Title: Lipids of dog ileum tissue, negative-ion lipidomics

Ileal wall tissue was collected from dogs euthanized for unrelated reasons. Lipids were measured by reversed-phase (CSH) liquid chromatography with QTOF mass spectrometry in negative ion mode. This mode favours free fatty acids, ceramides and anionic phospholipids, while phosphatidylcholines are detected only weakly as adducts.

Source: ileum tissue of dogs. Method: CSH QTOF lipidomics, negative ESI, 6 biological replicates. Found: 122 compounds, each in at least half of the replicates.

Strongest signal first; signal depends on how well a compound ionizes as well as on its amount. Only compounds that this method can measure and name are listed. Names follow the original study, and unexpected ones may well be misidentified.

name	detected_in
FA 18:0	6/6
FA 20:4	6/6
FA 18:2	6/6
FA 18:1	6/6
FA 16:0	6/6
Cer 34:1;O2	6/6
FA 22:4	6/6
LPC 18:0	6/6
Cer 36:1;O2	6/6
FA 16:1	6/6
LPC 16:0	6/6
Cer 42:2	6/6
Cer 34:2;O2	6/6
Cer 34:0;O2	6/6
Cer 42:1;O2	6/6
Cer 33:1;O2	6/6
Cer 40:0;O2	6/6
Cer 42:2;O2	6/6
Cer 40:1;O2	6/6
Cer 41:1;O2	6/6
Cer 38:1	6/6
Cer 32:1;O2	6/6
LPC 18:1	6/6
SM 34:1;O2	6/6
Cer 44:1;O2	6/6
PC 36:2	6/6
PC 34:1	6/6
LPC 18:2	6/6
PE P-38:4 or PE O-38:5	6/6
PE 38:4	6/6
Cer 42:0;O2	6/6
PC 36:4	6/6
PC 34:2	6/6
PC 38:4	6/6
SM 42:3;O2	6/6
Cer 43:1;O2	6/6
PC 32:0	6/6
LPE 16:0	6/6
PE O-38:3	6/6
PE O-38:6	6/6
PC 36:1	6/6
PE 36:3	6/6
PC 38:3	6/6
PC 36:3	6/6
PE 44:3	6/6
SM 42:2;O2	6/6
Cer 39:1;O2	6/6
LPE 20:4	6/6
PE O-36:2 or PE P-36:1	6/6
PC 34:0	6/6
PC 38:5	6/6
PE O-36:3	6/6
SM 42:1;O2	6/6
Cer 40:2;O2	6/6
SM 36:2;O2	6/6
LPE 18:2	6/6
PE P-36:4 or PE O-36:5	6/6
PE 34:1	6/6
PE O-40:6 or PE P-40:5	6/6
LPC 16:1	6/6
SM 36:1;O2	6/6
PC 38:6	6/6
LPC 20:3	6/6
SM 40:1;O2	6/6
PC P-36:4 or PC O-36:5	6/6
PC P-36:3 or PC O-36:4	6/6
LPC 20:1	6/6
SM 41:1;O2	6/6
PC P-34:0 or PC O-34:1	6/6
SM 34:0	6/6
PC 32:1	6/6
PC P-38:3 or PC O-38:4	6/6
GlcCer 42:1;O2	6/6
PE O-34:2 or PE P-34:1	6/6
PC 35:2	6/6
SM 38:1;O2	6/6
PE 38:6	6/6
PI 34:2	6/6
PC O-38:5	6/6
PI 36:4	6/6
GlcCer 42:2	6/6
GlcCer 40:1;O2	6/6
PE O-40:4	6/6
PC P-36:1 or PC O-36:2	6/6
SM 33:1;O2	6/6
LPC 20:2	6/6
PC O-32:0	6/6
PC 40:6	6/6
PE O-38:2	6/6
SM 32:1;O2	6/6
PE O-34:2	6/6
PC 33:1	6/6
PC 37:4	6/6
PC 40:4	6/6
SM 42:2	6/6
PC 34:3	6/6
PE O-40:7	6/6
GlcCer 41:1;O2	6/6
PC 34:4	6/6
GlcCer 38:1;O2	6/6
PC 36:5	6/6
PC 40:8	6/6
PC 35:1	6/6
PC 38:2	6/6
SM 41:2;O2	6/6
PE 40:6	6/6
SM 42:0;O2	6/6
PC O-34:2	6/6
PC 32:2	6/6
PE 38:2	6/6
PC P-40:3 or PC O-40:4	6/6
PC 40:5	6/6
SM 43:1;O2	6/6
SM 39:1;O2	6/6
SM 34:2;O2	6/6
SM 38:0;O2	6/6
PC 33:2	6/6
PC 37:2	6/6
PC 40:7	6/6
PC 35:4	6/6
LPE 22:6	4/6
PC P-34:2 or PC O-34:3	6/6

Free fatty acids dominate, led by stearic, arachidonic, linoleic and oleic acids, followed by ceramides such as Cer 34:1 and Cer 36:1. Part of the free fatty acid signal may reflect breakdown of lipids after death, because the tissue came from euthanized animals.